**Proteins of outer membrane vesicles from Porphyromonas gingivalis ATCC 49417 (rows 1–375 of 750)**

Porphyromonas gingivalis is an anaerobic oral bacterium central to periodontal disease. It sheds outer membrane vesicles that carry surface proteins, including the gingipain proteases and fimbrial components. Vesicles were collected from the supernatant of broth cultures of strain ATCC 49417, which carries a type III FimA fimbrillin, by filtration and differential ultracentrifugation. The study focused on the ratio of the fimbrial shaft protein FimA to the tip-associated accessory proteins FimC, FimD and FimE.

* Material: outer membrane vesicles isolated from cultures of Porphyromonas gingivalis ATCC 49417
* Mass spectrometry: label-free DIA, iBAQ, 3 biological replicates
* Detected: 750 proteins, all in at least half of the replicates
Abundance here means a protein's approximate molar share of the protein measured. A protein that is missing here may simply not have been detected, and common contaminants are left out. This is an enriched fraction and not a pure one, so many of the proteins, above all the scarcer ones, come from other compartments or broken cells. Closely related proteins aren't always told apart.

1. ragB – RagB/SusD family nutrient uptake outer membrane protein  9.2%
2. NY151_09810 – TonB-dependent receptor  7%
3. rgpA – Arg-gingipain RgpA  5.3%
4. NY151_03740 – OmpA family protein  5%
5. NY151_09850 – Mfa1 family fimbria major subunit  4.6%
6. fimA – Fimbrillin  4.4%
7. NY151_03735 – OmpA family protein  4%
8. NY151_10570 – Porin family protein  3.7%
9. porV – Type IX secretion system outer membrane channel protein PorV  3.5%
10. NY149_03570 – SPOR domain-containing protein  2.8%
11. NY151_01505 – Porin family protein  2.5%
12. NY151_01430 – Lys-gingipain  2%
13. NY151_08875 – Transporter  2%
14. NY151_04730 – Peptidylarginine deiminase PPAD  1.6%
15. NY151_02490 – Outer membrane protein beta-barrel domain-containing protein  1.3%
16. NY151_04105 – MotA/TolQ/ExbB proton channel family protein  1.3%
17. NY151_09600 – M14 family zinc carboxypeptidase  1.3%
18. NY151_03390 – Thioredoxin  1.3%
19. NY149_04945 – Tetratricopeptide repeat protein  1%
20. NY149_00330 – DUF3575 domain-containing protein  0.93%
21. NY151_10880 – T9SS type A sorting domain-containing protein  0.93%
22. NY151_10565 – Lipoprotein  0.85%
23. NY151_03505 – TonB-dependent hemoglobin/transferrin/lactoferrin family receptor  0.8%
24. NY151_10850 – DUF3868 domain-containing protein  0.78%
25. gdhA – Glutamate dehydrogenase  0.78%
26. rgpB – Arg-gingipain RgpB  0.72%
27. NY151_01450 – Choice-of-anchor J domain-containing protein  0.7%
28. ftn – Ferritin  0.63%
29. NY151_10710 – Protein FimE  0.62%
30. NY151_04890 – Tetratricopeptide repeat protein  0.62%
31. NY151_06860 – T9SS type A sorting domain-containing protein  0.61%
32. NY151_10695 – FimB/Mfa2 family fimbrial subunit  0.6%
33. NY151_07435 – Copper resistance protein NlpE N-terminal domain-containing protein  0.6%
34. NY151_03790 – TonB-dependent receptor  0.6%
35. NY151_02330 – Outer membrane protein beta-barrel domain-containing protein  0.54%
36. NY149_07200 – PEGA domain-containing protein  0.52%
37. NY151_02660 – Outer membrane protein  0.49%
38. mfa2 – Fimbrial anchor subunit Mfa2  0.48%
39. NY151_01705 – DUF3078 domain-containing protein  0.47%
40. NY149_01210 – OmpH family outer membrane protein  0.47%
41. NY149_00345 – Peptidyl-prolyl cis-trans isomerase  0.47%
42. NY151_09660 – Outer membrane protein beta-barrel domain-containing protein  0.47%
43. NY151_10700 – Fimbrial protein  0.42%
44. NY149_05330 – DUF5020 family protein  0.4%
45. NY151_03810 – S8 family serine peptidase  0.38%
46. NY151_00920 – Alpha/beta fold hydrolase  0.38%
47. NY151_01280 – PGN_1808 family fimbria major subunit  0.38%
48. NY151_10705 – Protein FimD  0.38%
49. NY151_08975 – TonB-dependent receptor  0.37%
50. NY151_09155 – Outer membrane protein beta-barrel domain-containing protein  0.37%
51. NY151_03365 – Lipoprotein  0.36%
52. NY151_00405 – OmpA family protein  0.35%
53. NY151_04925 – T9SS type A sorting domain-containing protein  0.35%
54. NY151_10680 – DUF3575 domain-containing protein  0.34%
55. NY149_07455 – Sirohydrochlorin cobaltochelatase  0.33%
56. NY151_09770 – OmpH family outer membrane protein  0.33%
57. gap – Glyceraldehyde-3-phosphate dehydrogenase  0.32%
58. NY151_10450 – Peptide MFS transporter  0.32%
59. NY151_09655 – Outer membrane protein beta-barrel domain-containing protein  0.29%
60. NY151_03375 – DUF5666 domain-containing protein  0.29%
61. NY149_08395 – Tetratricopeptide repeat protein  0.28%
62. NY151_10890 – DUF6029 family protein  0.27%
63. NY151_10685 – DUF3868 domain-containing protein  0.26%
64. NY151_02235 – Leucine-rich repeat domain-containing protein  0.26%
65. NY151_04760 – TonB-dependent receptor  0.25%
66. NY151_02260 – SIMPL domain-containing protein  0.25%
67. NY151_03565 – T9SS type A sorting domain-containing protein  0.25%
68. NY151_01245 – Lipoprotein  0.24%
69. NY151_10895 – TlpA disulfide reductase family protein  0.24%
70. NY151_11030 – Peptidase  0.23%
71. NY151_09755 – Insulinase family protein  0.23%
72. porQ – Type IX secretion system protein PorQ  0.22%
73. NY151_11130 – T9SS type A sorting domain-containing protein  0.22%
74. NY151_03800 – Peptidyl-prolyl cis-trans isomerase  0.22%
75. NY149_05530 – Alkaline phosphatase  0.2%
76. NY151_09790 – DUF6242 domain-containing protein  0.2%
77. NY151_02100 – DUF1573 domain-containing protein  0.19%
78. NY151_01795 – Lipoprotein  0.18%
79. NY151_08970 – Tetratricopeptide repeat protein  0.18%
80. NY151_09925 – M13 family metallopeptidase  0.18%
81. NY151_09325 – PDZ domain-containing protein  0.17%
82. tssD – Type VI secretion system tube protein TssD  0.17%
83. NY151_04020 – M3 family metallopeptidase  0.16%
84. NY151_00885 – YitT family protein  0.16%
85. mfa4 – Fimbrial protein  0.16%
86. NY151_03615 – TonB-dependent receptor  0.16%
87. NY151_01640 – T9SS type A sorting domain-containing protein  0.16%
88. NY151_04900 – Porin  0.15%
89. NY151_09840 – FimB/Mfa2 family fimbrial subunit  0.14%
90. NY151_09775 – POTRA domain-containing protein  0.14%
91. NY149_01440 – Lipoprotein  0.13%
92. NY151_10550 – T9SS type A sorting domain-containing protein  0.13%
93. NY151_01150 – TonB-dependent receptor  0.13%
94. NY149_04450 – TlpA disulfide reductase family protein  0.12%
95. NY151_01650 – Uncharacterized protein  0.12%
96. NY151_01860 – Outer membrane protein beta-barrel domain-containing protein  0.12%
97. NY151_10770 – Porin family protein  0.12%
98. NY151_02835 – Dipeptidyl-peptidase  0.12%
99. NY151_03125 – T9SS type A sorting domain-containing protein  0.11%
100. NY151_02135 – OprO/OprP family phosphate-selective porin  0.11%
101. NY151_06310 – DUF4827 domain-containing protein  0.11%
102. omp28 – Outer membrane lipoprotein Omp28  0.11%
103. NY151_09270 – TonB-dependent receptor  0.1%
104. NY151_10260 – DNA starvation/stationary phase protection protein  0.1%
105. NY151_08755 – PorZ N-terminal beta-propeller domain-containing protein  0.1%
106. tssR – Type VI secretion system protein TssR  0.1%
107. NY151_06955 – S9 family peptidase  0.1%
108. secDF – Multifunctional fusion protein  0.098%
109. NY151_10800 – TraB/GumN family protein  0.097%
110. NY149_05125 – DUF4252 domain-containing protein  0.093%
111. NY151_11025 – M48 family metallopeptidase  0.093%
112. NY151_03785 – META domain-containing protein  0.091%
113. NY151_10240 – TolC family protein  0.091%
114. bamD – Outer membrane protein assembly factor BamD  0.09%
115. NY151_00790 – Outer membrane protein beta-barrel domain-containing protein  0.088%
116. NY149_08550 – DUF4878 domain-containing protein  0.088%
117. NY151_10555 – T9SS type A sorting domain-containing protein  0.087%
118. NY151_04055 – T9SS C-terminal target domain-containing protein  0.087%
119. NY151_02495 – Choice-of-anchor J domain-containing protein  0.087%
120. NY151_01685 – Aminopeptidase  0.086%
121. NY151_10290 – Porin family protein  0.083%
122. NY151_04355 – DUF5458 family protein  0.083%
123. NY151_01460 – DUF4270 family protein  0.081%
124. NY151_03795 – Peptidyl-prolyl cis-trans isomerase  0.079%
125. NY151_10455 – DUF4831 family protein  0.075%
126. NY149_10850 – Outer membrane beta-barrel protein  0.074%
127. NY151_11055 – Alpha-2-macroglobulin family protein  0.074%
128. NY151_09825 – Lipoprotein  0.072%
129. NY151_03725 – 4-hydroxyphenylacetate 3-hydroxylase family protein  0.071%
130. NY151_02700 – Lysosomal dipeptide transporter MFSD1  0.071%
131. NY149_10905 – YtxH domain-containing protein  0.07%
132. tpx – Thiol peroxidase  0.067%
133. NY151_04700 – Tetratricopeptide repeat protein  0.066%
134. NY151_09830 – Ig-like domain-containing protein  0.065%
135. NY151_03380 – T9SS type A sorting domain-containing protein  0.063%
136. NY151_02540 – DUF2807 domain-containing protein  0.061%
137. NY151_03865 – S9 family peptidase  0.061%
138. NY151_02680 – SurA N-terminal domain-containing protein  0.061%
139. porU – Type IX secretion system sortase PorU  0.06%
140. NY151_06945 – Outer membrane beta-barrel family protein  0.06%
141. NY151_09410 – Thioredoxin domain-containing protein  0.059%
142. NY151_08840 – S41 family peptidase  0.058%
143. NY151_02290 – Porin  0.057%
144. NY151_06415 – Flavodoxin  0.055%
145. NY151_00260 – Uncharacterized protein  0.053%
146. NY151_02615 – Polysaccharide biosynthesis/export family protein  0.053%
147. NY151_09630 – Transglutaminase-like domain-containing protein  0.053%
148. NY151_01950 – SUMF1/EgtB/PvdO family nonheme iron enzyme  0.052%
149. NY151_04350 – Type VI secretion system contractile sheath small subunit  0.051%
150. NY151_00350 – Peptidoglycan hydrolase  0.051%
151. NY151_09760 – Rubrerythrin family protein  0.05%
152. NY151_03040 – TonB-dependent receptor  0.049%
153. NY149_00625 – DUF3108 domain-containing protein  0.049%
154. rnfG – Ion-translocating oxidoreductase complex subunit G  0.049%
155. NY151_00655 – TonB-dependent receptor  0.048%
156. NY151_02570 – Carbonic anhydrase family protein  0.046%
157. NY151_03060 – TolC family protein  0.046%
158. NY151_01290 – Patatin-like phospholipase family protein  0.046%
159. lptE – LPS assembly lipoprotein LptE  0.045%
160. NY151_02515 – Peptidylprolyl isomerase  0.045%
161. porP – Type IX secretion system membrane protein PorP  0.045%
162. NY149_02125 – Lipocalin-like domain-containing protein  0.045%
163. NY151_11195 – TPR domain protein  0.044%
164. NY151_00520 – Zinc-dependent metalloprotease  0.044%
165. NY151_08500 – C10 family peptidase  0.043%
166. NY151_09570 – Right-handed parallel beta-helix repeat-containing protein  0.042%
167. NY151_08310 – GLPGLI family protein  0.042%
168. mscL – Large-conductance mechanosensitive channel  0.042%
169. NY151_04985 – S9 family peptidase  0.041%
170. NY151_10810 – M28 family peptidase  0.041%
171. NY151_02925 – Alkaline phosphatase family protein  0.041%
172. NY149_07645 – SPOR domain-containing protein  0.041%
173. NY151_07365 – 5'-nucleotidase, lipoprotein e(P4) family  0.04%
174. NY151_03290 – DegQ family serine endoprotease  0.039%
175. NY149_08815 – LemA family protein  0.039%
176. NY151_08900 – Outer membrane protein beta-barrel domain-containing protein  0.037%
177. NY151_08485 – Superoxide dismutase  0.036%
178. NY151_09785 – DUF6089 family protein  0.036%
179. secY – Protein translocase subunit SecY  0.036%
180. NY151_06755 – Calpain family cysteine protease  0.035%
181. NY151_06865 – DUF1565 domain-containing protein  0.035%
182. NY151_02155 – HU family DNA-binding protein  0.033%
183. sprA – Cell surface protein SprA  0.033%
184. NY151_02875 – S9 family peptidase  0.031%
185. NY149_03770 – Uncharacterized protein  0.03%
186. NY151_05075 – L-lactate permease  0.03%
187. NY151_07225 – DUF4292 domain-containing protein  0.03%
188. NY151_08315 – TonB-dependent receptor  0.03%
189. nqrB – Na(+)-translocating NADH-quinone reductase subunit B  0.03%
190. NY151_04125 – TonB family protein  0.029%
191. rnfE – Ion-translocating oxidoreductase complex subunit E  0.029%
192. NY149_09295 – Peptidoglycan-binding domain-containing protein  0.029%
193. porT – PorT protein  0.029%
194. NY151_05965 – Aminopeptidase P family protein  0.028%
195. NY151_00295 – TolC family protein  0.028%
196. NY151_02565 – TonB-dependent receptor  0.028%
197. fsa – Probable transaldolase  0.027%
198. rnfD – Ion-translocating oxidoreductase complex subunit D  0.026%
199. NY151_02105 – DUF1573 domain-containing protein  0.025%
200. serC – Phosphoserine aminotransferase  0.025%
201. NY149_05440 – Uncharacterized protein  0.025%
202. NY151_05220 – Dipeptidase  0.025%
203. NY151_05890 – Peptidase M3A/M3B catalytic domain-containing protein  0.024%
204. NY151_01170 – Uncharacterized protein  0.024%
205. secE – Protein translocase subunit SecE  0.024%
206. NY151_04930 – Tetratricopeptide repeat protein  0.024%
207. NY151_02770 – Family 10 glycosylhydrolase  0.023%
208. NY151_05375 – Dipeptidyl-peptidase  0.023%
209. NY151_05240 – DUF3298 domain-containing protein  0.022%
210. NY151_06845 – Gliding motility-associated C-terminal domain-containing protein  0.022%
211. NY151_09230 – Thioredoxin family protein  0.022%
212. NY151_09580 – Immunoreactive 23 kDa antigen  0.022%
213. NY151_00820 – Mechanosensitive ion channel  0.022%
214. gldN – Gliding motility protein GldN  0.021%
215. NY151_09045 – TolC family protein  0.021%
216. NY149_00675 – DUF5103 domain-containing protein  0.021%
217. NY151_05265 – DUF3078 domain-containing protein  0.02%
218. NY151_02625 – Carboxypeptidase-like regulatory domain-containing protein  0.02%
219. NY149_11225 – DUF4837 family protein  0.02%
220. fda – Fructose-bisphosphate aldolase class 1  0.019%
221. NY151_06725 – LUD domain-containing protein  0.019%
222. NY151_09665 – DUF6108 family protein  0.019%
223. NY151_10080 – Alkaline phosphatase family protein  0.018%
224. NY151_03370 – C25 family cysteine peptidase  0.018%
225. rplL – Large ribosomal subunit protein bL12  0.018%
226. NY151_05550 – Helix-turn-helix domain-containing protein  0.018%
227. NY149_06965 – Biopolymer transporter ExbD  0.018%
228. NY151_08795 – Acyl-CoA carboxylase subunit beta  0.018%
229. NY151_10775 – LysM peptidoglycan-binding domain-containing protein  0.018%
230. NY151_04785 – LPS assembly protein LptD  0.017%
231. NY149_04080 – peptidylprolyl isomerase  0.017%
232. lepB – Signal peptidase I  0.017%
233. NY151_03745 – DUF5106 domain-containing protein  0.016%
234. NY149_08955 – Nucleoside recognition domain-containing protein  0.016%
235. NY151_06155 – S41 family peptidase  0.016%
236. NY149_07365 – Aldehyde dehydrogenase family protein  0.016%
237. NY151_04135 – DUF5686 family protein  0.016%
238. NY151_05105 – Lipid A deacylase  0.016%
239. NY149_00440 – Polysaccharide deacetylase family protein  0.016%
240. NY151_02010 – Tetratricopeptide repeat protein  0.016%
241. NY151_08760 – Aminopeptidase  0.015%
242. NY151_03595 – Gfo/Idh/MocA family oxidoreductase  0.015%
243. NY149_08330 – RsiV family protein  0.015%
244. NY151_04050 – DUF2891 domain-containing protein  0.015%
245. pepT – Peptidase T  0.014%
246. NY151_10095 – Outer membrane beta-barrel protein  0.014%
247. NY151_09635 – UPF0056 membrane protein  0.014%
248. pckA – Phosphoenolpyruvate carboxykinase (ATP)  0.014%
249. NY149_04455 – Uncharacterized protein  0.014%
250. acpP – Acyl carrier protein  0.013%
251. NY149_01830 – Integral membrane protein  0.013%
252. NY149_01835 – DUF481 domain-containing protein  0.013%
253. NY151_02535 – DUF2807 domain-containing protein  0.013%
254. NY151_00800 – DUF6261 family protein  0.013%
255. NY149_09940 – DedA family protein  0.012%
256. NY149_01755 – Uncharacterized protein  0.012%
257. NY149_02130 – LolA-like putative outer membrane lipoprotein chaperone  0.012%
258. NY151_03045 – OmpH family outer membrane protein  0.012%
259. guaA – GMP synthase [glutamine-hydrolyzing]  0.012%
260. NY149_01270 – Formate/nitrite transporter family protein  0.012%
261. NY151_08855 – 4Fe-4S binding protein  0.012%
262. secG – Protein-export membrane protein SecG  0.011%
263. glyA – Serine hydroxymethyltransferase  0.011%
264. NY151_01400 – DUF4835 family protein  0.011%
265. NY151_04875 – DUF3256 family protein  0.011%
266. NY151_09875 – 5'-nucleotidase C-terminal domain-containing protein  0.011%
267. NY149_04630 – NCS2 family nucleobase:cation symporter  0.011%
268. NY151_02640 – Oligopeptide transporter, OPT family  0.011%
269. NY149_06840 – FprA family A-type flavoprotein  0.011%
270. nhaA – Na(+)/H(+) antiporter NhaA  0.01%
271. NY151_01850 – Zinc ABC transporter substrate-binding protein  0.01%
272. NY151_10520 – BamA/TamA family outer membrane protein  0.01%
273. NY149_07605 – Biopolymer transporter ExbD  0.01%
274. NY151_08510 – HmuY family protein  0.01%
275. NY151_10015 – DUF5683 domain-containing protein  0.0099%
276. NY149_10470 – RidA family protein  0.0097%
277. NY151_02065 – DUF4199 domain-containing protein  0.0097%
278. gldL – Gliding motility protein GldL  0.0097%
279. groL – Chaperonin GroEL  0.0097%
280. NY151_07120 – BamA/TamA family outer membrane protein  0.0094%
281. NY149_02205 – Biotin/lipoyl-binding protein  0.0092%
282. NY151_00205 – beta-N-acetylhexosaminidase  0.0092%
283. NY149_06970 – Biopolymer transporter ExbD  0.009%
284. NY151_00425 – Phage holin family protein  0.009%
285. NY149_04865 – MlaD family protein  0.0089%
286. gldM – Gliding motility protein GldM  0.0086%
287. NY151_04775 – Cation diffusion facilitator family transporter  0.0085%
288. NY151_01345 – Uncharacterized protein  0.0083%
289. NY151_10300 – Ig-like domain-containing protein  0.0082%
290. NY149_00425 – Nucleobase:cation symporter-2 family protein  0.0079%
291. ftcD – glutamate formimidoyltransferase  0.0078%
292. NY149_04800 – (Fe-S)-binding protein  0.0076%
293. NY151_05330 – branched-chain-amino-acid transaminase  0.0076%
294. NY151_04325 – Histidinol phosphate phosphatase  0.0075%
295. NY151_00925 – Tetratricopeptide repeat protein  0.0075%
296. NY151_02840 – T9SS type A sorting domain-containing protein  0.0074%
297. lpxC – Multifunctional fusion protein  0.0074%
298. NY151_00460 – TlpA disulfide reductase family protein  0.0073%
299. NY151_11190 – Carboxypeptidase-like regulatory domain-containing protein  0.0071%
300. NY151_07550 – Uncharacterized protein  0.0068%
301. hutU – Urocanate hydratase  0.0067%
302. NY151_08360 – DUF7689 domain-containing protein  0.0066%
303. panD – Aspartate 1-decarboxylase  0.0066%
304. NY151_00175 – beta-mannosidase  0.0066%
305. ef-tu – Elongation factor Tu  0.0064%
306. NY151_01675 – DUF3943 domain-containing protein  0.0064%
307. rplA – Large ribosomal subunit protein uL1  0.0063%
308. pruA – L-glutamate gamma-semialdehyde dehydrogenase  0.0063%
309. NY151_08790 – OadG family transporter subunit  0.0063%
310. NY151_05030 – Rieske domain-containing protein  0.0062%
311. rocD – ornithine aminotransferase  0.0061%
312. NY151_02205 – Metallophosphoesterase family protein  0.0061%
313. NY151_05155 – Choice-of-anchor J domain-containing protein  0.0059%
314. NY151_06230 – Acyl-CoA dehydrogenase  0.0059%
315. NY149_11125 – Efflux RND transporter periplasmic adaptor subunit  0.0059%
316. NY149_03620 – proton-translocating NAD(P)(+) transhydrogenase  0.0058%
317. NY151_01235 – Lipoprotein  0.0058%
318. NY151_04915 – ABC transporter substrate-binding protein  0.0058%
319. NY151_03055 – Aminoacyl-histidine dipeptidase  0.0058%
320. NY151_08930 – TlpA disulfide reductase family protein  0.0057%
321. NY149_07360 – 4-hydroxybutyrate dehydrogenase  0.0056%
322. nqrC – Na(+)-translocating NADH-quinone reductase subunit C  0.0056%
323. NY151_02620 – GLPGLI family protein  0.0055%
324. NY149_01455 – Universal stress protein  0.0053%
325. NY149_04105 – DUF3467 domain-containing protein  0.0053%
326. yidC – Membrane protein insertase YidC  0.0052%
327. NY151_06790 – N-acetylmuramoyl-L-alanine amidase  0.0051%
328. psd – Phosphatidylserine decarboxylase proenzyme  0.0051%
329. NY151_03625 – ABC transporter substrate-binding protein  0.0051%
330. NY149_11315 – NAD(P)-dependent oxidoreductase  0.0051%
331. NY151_02510 – OstA-like protein  0.005%
332. NY151_09605 – DUF1343 domain-containing protein  0.005%
333. NY151_02285 – TPM domain-containing protein  0.005%
334. NY149_07540 – ABC transporter substrate-binding protein  0.0049%
335. NY151_03155 – Dipeptidase  0.0048%
336. dacB – D-alanyl-D-alanine carboxypeptidase/D-alanyl-D-alanine-endopeptidase  0.0048%
337. NY151_07230 – Tetratricopeptide repeat protein  0.0047%
338. NY151_09515 – Oxaloacetate decarboxylase  0.0047%
339. NY151_08845 – DUF3316 domain-containing protein  0.0047%
340. NY151_10740 – DUF2723 domain-containing protein  0.0046%
341. NY149_09370 – Membrane protease subunit  0.0046%
342. NY149_04370 – 3-keto-5-aminohexanoate cleavage protein  0.0045%
343. NY151_03195 – Lamin tail domain-containing protein  0.0045%
344. msrB – Multifunctional fusion protein  0.0045%
345. clpP – ATP-dependent Clp protease proteolytic subunit  0.0045%
346. NY151_03670 – TolC family protein  0.0043%
347. rpoA – DNA-directed RNA polymerase subunit alpha  0.0043%
348. NY151_07455 – Cytochrome ubiquinol oxidase subunit I  0.0043%
349. NY151_11040 – Tetratricopeptide repeat protein  0.0042%
350. nqrE – Na(+)-translocating NADH-quinone reductase subunit E  0.0042%
351. NY151_00915 – Malate dehydrogenase  0.0042%
352. NY149_04915 – SWIM zinc finger domain-containing protein  0.0042%
353. NY151_04170 – peptidoglycan glycosyltransferase  0.004%
354. NY151_06240 – Electron transfer flavoprotein subunit alpha/FixB family protein  0.004%
355. NY149_03695 – Periplasmic heavy metal sensor  0.004%
356. NY151_10030 – Aminoacyl-histidine dipeptidase  0.004%
357. NY151_08670 – Tetratricopeptide repeat protein  0.0039%
358. NY151_03065 – Efflux RND transporter periplasmic adaptor subunit  0.0038%
359. NY149_09715 – 2-oxoacid:acceptor oxidoreductase family protein  0.0038%
360. NY151_03895 – PASTA domain-containing protein  0.0037%
361. NY151_01870 – Prolyl oligopeptidase family serine peptidase  0.0037%
362. NY151_09575 – S41 family peptidase  0.0036%
363. NY151_03455 – MotA/TolQ/ExbB proton channel family protein  0.0036%
364. fabD – Malonyl CoA-acyl carrier protein transacylase  0.0036%
365. NY151_07305 – NCS2 family permease  0.0035%
366. NY151_03700 – PAS domain-containing protein  0.0035%
367. NY151_00805 – T9SS type A sorting domain-containing protein  0.0034%
368. NY151_07275 – ABC transporter permease  0.0034%
369. NY151_00575 – YfhO family protein  0.0033%
370. NY151_08775 – Sodium ion-translocating decarboxylase subunit beta  0.0033%
371. NY151_08515 – TonB-dependent receptor  0.0032%
372. eno – Enolase  0.0032%
373. tpiA – Triosephosphate isomerase  0.0032%
374. NY149_09950 – AI-2E family transporter  0.0032%
375. NY149_00225 – ATP-binding cassette domain-containing protein  0.0031%

The most abundant proteins are outer membrane and surface proteins: a RagB/SusD nutrient uptake lipoprotein, TonB-dependent receptors, OmpA-family proteins and porins, together with the gingipains RgpA, Kgp and RgpB and peptidylarginine deiminase. The gingipains and PPAD are cargo of the type IX secretion system, whose outer membrane channel PorV is also prominent. Both the major fimbrial shaft FimA and the minor fimbrial subunit Mfa1 rank high, with FimE, FimD and Mfa2 further down. Differential centrifugation can also pellet detached fimbriae, so not every protein here need be bound to vesicles.